== Serine/threonine-protein kinase SRK2G (SRK2G) in Arabidopsis thaliana ==

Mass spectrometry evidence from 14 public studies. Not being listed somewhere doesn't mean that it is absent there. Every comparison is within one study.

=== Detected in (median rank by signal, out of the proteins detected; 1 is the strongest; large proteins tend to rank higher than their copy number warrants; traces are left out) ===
root — rank 1600 of 6600 (5 studies, 990 to 4300)
whole plant — rank 2600 of 10000 (1 study)
seedling — rank 2400 of 6000 (6 studies, 1600 to 3300)
seed — rank 2900 of 7800 (1 study)
shoot — rank 2600 of 6000 (3 studies, 1800 to 4200)

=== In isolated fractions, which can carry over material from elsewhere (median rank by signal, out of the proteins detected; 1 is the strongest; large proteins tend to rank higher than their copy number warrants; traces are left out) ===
shoot, thylakoids — rank 430 of 2600 (1 study)

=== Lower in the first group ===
seedlings of Arabidopsis thaliana Col-0 | 150 mM NaCl for 2 days vs untreated, in Col-0 | 1.9-fold (n=3)